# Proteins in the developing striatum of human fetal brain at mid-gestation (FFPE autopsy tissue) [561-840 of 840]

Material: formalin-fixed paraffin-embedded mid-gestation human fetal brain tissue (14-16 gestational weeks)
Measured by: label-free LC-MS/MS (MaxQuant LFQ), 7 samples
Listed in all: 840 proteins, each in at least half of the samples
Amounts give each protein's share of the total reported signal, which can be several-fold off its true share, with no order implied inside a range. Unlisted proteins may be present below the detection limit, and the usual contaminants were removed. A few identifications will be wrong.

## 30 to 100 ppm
A2M (Alpha-2-macroglobulin) [P01023]; AARS1 (Alanine--tRNA ligase, cytoplasmic) [P49588]; ACO2 (Aconitate hydratase, mitochondrial) [Q99798]; ACTN4 (Alpha-actinin-4) [O43707]; ADD2 (Beta-adducin) [P35612]; AHSG (Alpha-2-HS-glycoprotein) [P02765]; ALDH2 (Aldehyde dehydrogenase, mitochondrial) [P05091]; ALDH5A1 (Succinate-semialdehyde dehydrogenase, mitochondrial) [P51649]; ALDH7A1 (Alpha-aminoadipic semialdehyde dehydrogenase) [P49419]; ALDH9A1 (4-trimethylaminobutyraldehyde dehydrogenase) [P49189]; ANXA2/ANXA2P2 (Annexin A2) [P07355]; APOA1 (Apolipoprotein A-I) [P02647]; ARPC2 (Actin-related protein 2/3 complex subunit 2) [O15144]; ATIC (Bifunctional purine biosynthesis protein ATIC) [P31939]; ATP2A2 (Sarcoplasmic/endoplasmic reticulum calcium ATPase 2) [P16615]; ATP6V0A1 (V-type proton ATPase 116 kDa subunit a 1) [Q93050]; ATP6V1H (V-type proton ATPase subunit H) [Q9UI12]; ATXN10 (Ataxin-10) [Q9UBB4]; BCAN (Brevican core protein) [Q96GW7]; BRSK1 (Serine/threonine-protein kinase BRSK1) [Q8TDC3]; BZW2 (eIF5-mimic protein 1) [Q9Y6E2]; C12orf57 (Protein C10) [Q99622]; C3 (Complement C3) [P01024]; CASK (Peripheral plasma membrane protein CASK) [O14936]; CBX3 (Chromobox protein homolog 3) [Q13185]; CDC42 (Cell division control protein 42 homolog) [P60953].
CLIC1 (Chloride intracellular channel protein 1) [O00299]; CLTA (Clathrin light chain A) [P09496]; CLU (Clusterin) [P10909]; CNTN2 (Contactin-2) [Q02246]; COPA (Coatomer subunit alpha) [P53621]; COPG1 (Coatomer subunit gamma-1) [Q9Y678]; CORO7 (Coronin-7) [P57737]; CPNE5/CPNE9/CPNE8 (Copine-5) [Q9HCH3]; CPSF7 (Cleavage and polyadenylation specificity factor subunit 7) [Q8N684]; CRIP2 (Cysteine-rich protein 2) [P52943]; CXADR (Coxsackievirus and adenovirus receptor) [P78310]; DARS1 (Aspartate--tRNA ligase, cytoplasmic) [P14868]; DCHS1 (Protocadherin-16) [Q96JQ0]; DCLK2 (Serine/threonine-protein kinase DCLK2) [Q8N568]; DDB1 (DNA damage-binding protein 1) [Q16531]; DDX1 (ATP-dependent RNA helicase DDX1) [Q92499]; DDX5 (Probable ATP-dependent RNA helicase DDX5) [P17844]; DEK (Protein DEK) [P35659]; DHX15 (ATP-dependent RNA helicase DHX15) [O43143]; DNAJB2 (DnaJ homolog subfamily B member 2) [P25686]; DTD1 (D-aminoacyl-tRNA deacylase 1) [Q8TEA8]; ECH1 (Delta(3,5)-Delta(2,4)-dienoyl-CoA isomerase, mitochondrial) [Q13011]; EFTUD2 (116 kDa U5 small nuclear ribonucleoprotein component) [Q15029]; EIF3A (Eukaryotic translation initiation factor 3 subunit A) [Q14152]; EIF4B (Eukaryotic translation initiation factor 4B) [P23588]; EIF4H (Eukaryotic translation initiation factor 4H) [Q15056].
EIF5 (Eukaryotic translation initiation factor 5) [P55010]; EMD (Emerin) [P50402]; EPN1 (Epsin-1) [Q9Y6I3]; ERP29 (Endoplasmic reticulum resident protein 29) [P30040]; ERP44 (Endoplasmic reticulum resident protein 44) [Q9BS26]; ETFB (Electron transfer flavoprotein subunit beta) [P38117]; FABP3 (Fatty acid-binding protein, heart) [P05413]; FBLN1 (Fibulin-1) [P23142]; FN1 (Fibronectin) [P02751]; G3BP2 (Ras GTPase-activating protein-binding protein 2) [Q9UN86]; GARS1 (Glycine--tRNA ligase) [P41250]; GIT1 (ARF GTPase-activating protein GIT1) [Q9Y2X7]; GLUD1/GLUD2 (Glutamate dehydrogenase 1, mitochondrial) [P00367]; GNA11/GNA14 (Guanine nucleotide-binding protein subunit alpha-11) [P29992]; GNL1 (Guanine nucleotide-binding protein-like 1) [P36915]; HBZ (Hemoglobin subunit zeta) [P02008]; HCFC1 (Host cell factor 1) [P51610]; HDHD2 (Haloacid dehalogenase-like hydrolase domain-containing protein 2) [Q9H0R4]; HSDL1 (Inactive hydroxysteroid dehydrogenase-like protein 1) [Q3SXM5]; IDH1 (Isocitrate dehydrogenase [NADP] cytoplasmic) [O75874]; IGSF8 (Immunoglobulin superfamily member 8) [Q969P0]; IMPDH2 (Inosine-5'-monophosphate dehydrogenase 2) [P12268]; IPO9 (Importin-9) [Q96P70]; ISLR2 (Immunoglobulin superfamily containing leucine-rich repeat protein 2) [Q6UXK2]; ISOC1 (Isochorismatase domain-containing protein 1) [Q96CN7]; KHDRBS1 (KH domain-containing, RNA-binding, signal transduction-associated protein 1) [Q07666].
KIF5C (Kinesin heavy chain isoform 5C) [O60282]; LINGO1 (Leucine-rich repeat and immunoglobulin-like domain-containing nogo receptor-interacting protein 1) [Q96FE5]; MAP6 (Microtubule-associated protein 6) [Q96JE9]; MARCKS (Myristoylated alanine-rich C-kinase substrate) [P29966]; MCM3 (DNA replication licensing factor MCM3) [P25205]; MECP2 (Methyl-CpG-binding protein 2) [P51608]; MT-CO2 (Cytochrome c oxidase subunit 2) [P00403]; MTCH2 (Mitochondrial carrier homolog 2) [Q9Y6C9]; MYO18A (Unconventional myosin-XVIIIa) [Q92614]; NAP1L1 (Nucleosome assembly protein 1-like 1) [P55209]; NCDN (Neurochondrin) [Q9UBB6]; NDRG2 (Protein NDRG2) [Q9UN36]; NDUFA13 (NADH dehydrogenase [ubiquinone] 1 alpha subcomplex subunit 13) [Q9P0J0]; NECAB2 (N-terminal EF-hand calcium-binding protein 2) [Q7Z6G3]; NRBP1 (Nuclear receptor-binding protein) [Q9UHY1]; NUDT1 (Oxidized purine nucleoside triphosphate hydrolase) [P36639]; NUDT5 (ADP-sugar pyrophosphatase) [Q9UKK9]; PAFAH1B1 (Platelet-activating factor acetylhydrolase IB subunit beta) [P43034]; PAXX (Protein PAXX) [Q9BUH6]; PFKM (ATP-dependent 6-phosphofructokinase, muscle type) [P08237]; PLPPR3 (Phospholipid phosphatase-related protein type 3) [Q6T4P5]; PLXNA1 (Plexin-A1) [Q9UIW2]; PLXNA4 (Plexin-A4) [Q9HCM2]; PMVK (Phosphomevalonate kinase) [Q15126]; PPP1R14B (Protein phosphatase 1 regulatory subunit 14B) [Q96C90]; PPP2R2A (Serine/threonine-protein phosphatase 2A 55 kDa regulatory subunit B alpha isoform) [P63151].
PRDX3 (Thioredoxin-dependent peroxide reductase, mitochondrial) [P30048]; PSMB2 (Proteasome subunit beta type-2) [P49721]; PSMC5 (26S proteasome regulatory subunit 8) [P62195]; PSMD2 (26S proteasome non-ATPase regulatory subunit 2) [Q13200]; RAB5A (Ras-related protein Rab-5A) [P20339]; RAB5B (Ras-related protein Rab-5B) [P61020]; RAB6B (Ras-related protein Rab-6B) [Q9NRW1]; RANBP1 (Ran-specific GTPase-activating protein) [P43487]; RAP1GDS1 (Rap1 GTPase-GDP dissociation stimulator 1) [P52306]; RBFOX2/RBFOX1 (RNA binding protein fox-1 homolog 2) [O43251]; RDX (Radixin) [P35241]; RNH1 (Ribonuclease inhibitor) [P13489]; ROBO1 (Roundabout homolog 1) [Q9Y6N7]; RPL13A/RPL13AP3 (Large ribosomal subunit protein uL13) [P40429]; RPL14 (Large ribosomal subunit protein eL14) [P50914]; RPL24 (Large ribosomal subunit protein eL24) [P83731]; RPL27 (Large ribosomal subunit protein eL27) [P61353]; RPL5 (Large ribosomal subunit protein uL18) [P46777]; RPRD1B (Regulation of nuclear pre-mRNA domain-containing protein 1B) [Q9NQG5]; RPS12 (Small ribosomal subunit protein eS12) [P25398]; RPS24 (Small ribosomal subunit protein eS24) [P62847]; SCARB2 (Lysosome membrane protein 2) [Q14108]; SCFD1 (Sec1 family domain-containing protein 1) [Q8WVM8]; SELENOH (Selenoprotein H) [Q8IZQ5]; SEPTIN9 (Septin-9) [Q9UHD8]; SF3B3 (Splicing factor 3B subunit 3) [Q15393].
SFXN1 (Sideroflexin-1) [Q9H9B4]; SHTN1 (Shootin-1) [A0MZ66]; SMARCC2 (SWI/SNF complex subunit SMARCC2) [Q8TAQ2]; SMARCE1 (SWI/SNF-related matrix-associated actin-dependent regulator of chromatin subfamily E member 1) [Q969G3]; SNRPA1 (U2 small nuclear ribonucleoprotein A') [P09661]; SPIN1 (Spindlin-1) [Q9Y657]; SRC (Proto-oncogene tyrosine-protein kinase Src) [P12931]; SRGAP2/SRGAP2B/SRGAP2C (SLIT-ROBO Rho GTPase-activating protein 2) [O75044]; SRRM2 (Serine/arginine repetitive matrix protein 2) [Q9UQ35]; STX12 (Syntaxin-12) [Q86Y82]; SUPT16H (FACT complex subunit SPT16) [Q9Y5B9]; TARDBP (TAR DNA-binding protein 43) [Q13148]; TARS1 (Threonine--tRNA ligase 1, cytoplasmic) [P26639]; TCERG1 (Transcription elongation regulator 1) [O14776]; TP53BP1 (TP53-binding protein 1) [Q12888]; TRAPPC3 (Trafficking protein particle complex subunit 3) [O43617]; TRMT112 (Multifunctional methyltransferase subunit TRM112-like protein) [Q9UI30]; U2AF2 (Splicing factor U2AF 65 kDa subunit) [P26368]; UBA2 (SUMO-activating enzyme subunit 2) [Q9UBT2]; UBE2K (Ubiquitin-conjugating enzyme E2 K) [P61086]; UBE2M (NEDD8-conjugating enzyme Ubc12) [P61081]; UBXN1 (UBX domain-containing protein 1) [Q04323]; VPS35 (Vacuolar protein sorting-associated protein 35) [Q96QK1]; WASF1 (Actin-binding protein WASF1) [Q92558]; XPNPEP1 (Xaa-Pro aminopeptidase 1) [Q9NQW7]; YKT6 (Synaptobrevin homolog YKT6) [O15498].

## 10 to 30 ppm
ACLY (ATP-citrate synthase) [P53396]; AGAP3 (Arf-GAP with GTPase, ANK repeat and PH domain-containing protein 3) [Q96P47]; AP3B2 (AP-3 complex subunit beta-2) [Q13367]; APMAP (Adipocyte plasma membrane-associated protein) [Q9HDC9]; ARCN1 (Coatomer subunit delta) [P48444]; ARL6IP5 (PRA1 family protein 3) [O75915]; ASAH1 (Acid ceramidase) [Q13510]; ATP2B2 (Plasma membrane calcium-transporting ATPase 2) [Q01814]; ATP6V1D (V-type proton ATPase subunit D) [Q9Y5K8]; BAG6 (Large proline-rich protein BAG6) [P46379]; BLVRA (Biliverdin reductase A) [P53004]; C19orf25 (UPF0449 protein C19orf25) [Q9UFG5]; CACNA2D1 (Voltage-dependent calcium channel subunit alpha-2/delta-1) [P54289]; CELF2 (CUGBP Elav-like family member 2) [O95319]; COL6A1 (Collagen alpha-1(VI) chain) [P12109]; COMT (Catechol O-methyltransferase) [P21964]; DBNL (Drebrin-like protein) [Q9UJU6]; DLG2 (Disks large homolog 2) [Q15700]; DLG4 (Disks large homolog 4) [P78352]; DPP3 (Dipeptidyl peptidase 3) [Q9NY33]; EDF1 (Endothelial differentiation-related factor 1) [O60869]; EFNB3 (Ephrin-B3) [Q15768]; EIF1AX/EIF1AY (Eukaryotic translation initiation factor 1A, X-chromosomal) [P47813]; EIF3C/EIF3CL (Eukaryotic translation initiation factor 3 subunit C) [Q99613].
EIF3F (Eukaryotic translation initiation factor 3 subunit F) [O00303]; EIF4A3 (Eukaryotic initiation factor 4A-III) [P38919]; EIF4G2 (Eukaryotic translation initiation factor 4 gamma 2) [P78344]; EPB41L3 (Band 4.1-like protein 3) [Q9Y2J2]; FAM171A2 (Protein FAM171A2) [A8MVW0]; FDPS (Farnesyl pyrophosphate synthase) [P14324]; FLNB (Filamin-B) [O75369]; FLNC (Filamin-C) [Q14315]; GET3 (ATPase GET3) [O43681]; GPHN (Gephyrin) [Q9NQX3]; GSK3B (Glycogen synthase kinase-3 beta) [P49841]; GUK1 (Guanylate kinase) [Q16774]; HIP1R (Huntingtin-interacting protein 1-related protein) [O75146]; HSPG2 (Basement membrane-specific heparan sulfate proteoglycan core protein) [P98160]; ILKAP (Integrin-linked kinase-associated serine/threonine phosphatase 2C) [Q9H0C8]; KIF21A (Kinesin-like protein KIF21A) [Q7Z4S6]; LARP1 (La-related protein 1) [Q6PKG0]; LGALS1 (Galectin-1) [P09382]; LGALS3BP (Galectin-3-binding protein) [Q08380]; LLGL1 (Lethal(2) giant larvae protein homolog 1) [Q15334]; LSM14B (Protein LSM14 homolog B) [Q9BX40]; MAP1A (Microtubule-associated protein 1A) [P78559]; MAP1S (Microtubule-associated protein 1S) [Q66K74]; MPG (DNA-3-methyladenine glycosylase) [P29372].
MYH9 (Myosin-9) [P35579]; NDUFB4 (NADH dehydrogenase [ubiquinone] 1 beta subcomplex subunit 4) [O95168]; NDUFS1 (NADH-ubiquinone oxidoreductase 75 kDa subunit, mitochondrial) [P28331]; NDUFS3 (NADH dehydrogenase [ubiquinone] iron-sulfur protein 3, mitochondrial) [O75489]; NHERF1 (Na(+)/H(+) exchange regulatory cofactor NHE-RF1) [O14745]; NLGN3 (Neuroligin-3) [Q9NZ94]; NOP56 (Nucleolar protein 56) [O00567]; NOVA1 (RNA-binding protein Nova-1) [P51513]; NUDT11/NUDT10 (Diphosphoinositol polyphosphate phosphohydrolase 3-beta) [Q96G61]; OGA (Protein O-GlcNAcase) [O60502]; OPCML (Opioid-binding protein/cell adhesion molecule) [Q14982]; P4HB (Protein disulfide-isomerase) [P07237]; PDCD6IP (Programmed cell death 6-interacting protein) [Q8WUM4]; PDIA4 (Protein disulfide-isomerase A4) [P13667]; PDXK (Pyridoxal kinase) [O00764]; PFDN4 (Prefoldin subunit 4) [Q9NQP4]; PHF24 (PHD finger protein 24) [Q9UPV7]; PKIA (cAMP-dependent protein kinase inhibitor alpha) [P61925]; PLEC (Plectin) [Q15149]; PPFIA3 (Liprin-alpha-3) [O75145]; PPP5C (Serine/threonine-protein phosphatase 5) [P53041]; PSMB1 (Proteasome subunit beta type-1) [P20618]; PSMC6 (26S proteasome regulatory subunit 10B) [P62333]; PUF60 (Poly(U)-binding-splicing factor PUF60) [Q9UHX1].
RAB21 (Ras-related protein Rab-21) [Q9UL25]; RBM14 (RNA-binding protein 14) [Q96PK6]; RBM3 (RNA-binding protein 3) [P98179]; RELCH (RAB11-binding protein RELCH) [Q9P260]; RPL18A (Large ribosomal subunit protein eL20) [Q02543]; RPL29 (Large ribosomal subunit protein eL29) [P47914]; SERPINB9/SERPINB8 (Serpin B9) [P50453]; SERPINF1 (Pigment epithelium-derived factor) [P36955]; SEZ6 (Seizure protein 6 homolog) [Q53EL9]; SF3B2 (Splicing factor 3B subunit 2) [Q13435]; SH3GLB2 (Endophilin-B2) [Q9NR46]; SLC25A5 (ADP/ATP translocase 2) [P05141]; SLTM (SAFB-like transcription modulator) [Q9NWH9]; SMARCA5 (SWI/SNF-related matrix-associated actin-dependent regulator of chromatin subfamily A member 5) [O60264]; SMU1 (WD40 repeat-containing protein SMU1) [Q2TAY7]; SNCA (Alpha-synuclein) [P37840]; SND1 (Staphylococcal nuclease domain-containing protein 1) [Q7KZF4]; SNRNP200 (U5 small nuclear ribonucleoprotein 200 kDa helicase) [O75643]; SNRPF (Small nuclear ribonucleoprotein F) [P62306]; SSB (Lupus La protein) [P05455]; SSBP1 (Single-stranded DNA-binding protein, mitochondrial) [Q04837]; STAU1 (Double-stranded RNA-binding protein Staufen homolog 1) [O95793]; STX1A (Syntaxin-1A) [Q16623]; SYNJ1 (Synaptojanin-1) [O43426].
TAGLN2 (Transgelin-2) [P37802]; TCEAL3/TCEAL6/TCEAL5 (Transcription elongation factor A protein-like 3) [Q969E4]; THY1 (Thy-1 membrane glycoprotein) [P04216]; TKFC (Triokinase/FMN cyclase) [Q3LXA3]; TLN1 (Talin-1) [Q9Y490]; TNR (Tenascin-R) [Q92752]; TTC9 (Tetratricopeptide repeat protein 9A) [Q92623]; TUFM (Elongation factor Tu, mitochondrial) [P49411]; TWF1 (Twinfilin-1) [Q12792]; TWF2 (Twinfilin-2) [Q6IBS0]; UBA3 (NEDD8-activating enzyme E1 catalytic subunit) [Q8TBC4]; VGF (Neurosecretory protein VGF) [O15240]; VPS4A (Vacuolar protein sorting-associated protein 4A) [Q9UN37]; WARS1 (Tryptophan--tRNA ligase, cytoplasmic) [P23381]; WDR13 (WD repeat-containing protein 13) [Q9H1Z4]; WDR37 (WD repeat-containing protein 37) [Q9Y2I8]; ZNF428 (Zinc finger protein 428) [Q96B54].

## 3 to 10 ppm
AHNAK (Neuroblast differentiation-associated protein AHNAK) [Q09666]; AKAP12 (A-kinase anchor protein 12) [Q02952]; ANXA1 (Annexin A1) [P04083]; CKAP4 (Cytoskeleton-associated protein 4) [Q07065]; CKMT1A (Creatine kinase U-type, mitochondrial) [P12532]; CNP (2',3'-cyclic-nucleotide 3'-phosphodiesterase) [P09543]; EXOSC6 (Exosome complex component MTR3) [Q5RKV6]; FGA (Fibrinogen alpha chain) [P02671]; PRKAR1A (cAMP-dependent protein kinase type I-alpha regulatory subunit) [P10644]; SIRPA/SIRPB1 (Tyrosine-protein phosphatase non-receptor type substrate 1) [P78324]; SYN1 (Synapsin-1) [P17600].